**5577071 (Clathrin coat associated protein ap-50) in Aedes aegypti [A0A1S4F3P7]**

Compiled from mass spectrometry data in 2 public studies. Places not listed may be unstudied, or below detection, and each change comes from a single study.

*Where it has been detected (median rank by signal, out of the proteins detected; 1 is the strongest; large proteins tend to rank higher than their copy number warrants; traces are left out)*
- Aag-2 cells (Aedes aegypti with Chikungunya virus) — no. 300 of 1300 (1 study)
- Aag-2 cells — no. 370 of 1400 (1 study)
- testis (Aedes aegypti with Wolbachia pipientis) — no. 900 of 2400 (1 study)

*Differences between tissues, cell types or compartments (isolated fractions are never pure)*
- early embryo vs testis, in Aedes aegypti: 9.9× lower (n=3)